Title: Probable cytochrome P450 9f2 (Cyp9f2) in Drosophila melanogaster [Q9VG82]

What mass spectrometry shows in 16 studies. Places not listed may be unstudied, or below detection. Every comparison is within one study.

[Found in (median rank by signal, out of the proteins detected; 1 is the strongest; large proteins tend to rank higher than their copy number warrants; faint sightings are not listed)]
- midgut | no. 84 of 1400 (3 studies, 69 to 260)
- head | no. 770 of 4600 (4 studies, 400 to 1200)
- prepupa | no. 960 of 6900 (1 study)
- larva | no. 940 of 5100 (2 studies, 660 to 1200)
- female reproductive tract | no. 700 of 1700 (1 study)
- whole body | no. 1100 of 3100 (3 studies, 790 to 1200)
- testis | no. 3200 of 5700 (1 study)

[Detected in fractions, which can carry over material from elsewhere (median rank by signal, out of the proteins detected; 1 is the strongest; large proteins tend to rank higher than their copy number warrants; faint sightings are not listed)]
- S2 cells, lipid droplets | no. 850 of 4100 (1 study)

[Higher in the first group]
- POLγ exonuclease-deficient mtDNA mutator vs tamas wild-type control — fat body of third instar Drosophila melanogaster larvae — 1.7× (n=4)

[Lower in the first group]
- salm knockdown vs wild type — indirect flight muscles of adult Drosophila melanogaster — 2.2× (n=2)
- Virilizer knockdown vs lacZ control knockdown — Drosophila S2R+ cells — 1.7× (n=4)

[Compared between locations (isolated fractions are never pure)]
- jump muscle vs flight muscle — Drosophila melanogaster — 1.4× lower (n=2)